Title: Neurospora crassa acu-3, Isocitrate lyase

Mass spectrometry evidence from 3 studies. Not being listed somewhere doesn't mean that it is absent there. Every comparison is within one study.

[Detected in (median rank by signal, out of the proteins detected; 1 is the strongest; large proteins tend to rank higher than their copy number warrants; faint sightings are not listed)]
  conidia | rank 61 of 3600 (1 study)
  mycelium | rank 140 of 3600 (1 study)
  cultured cells | rank 310 of 3200 (2 studies, 280 to 340)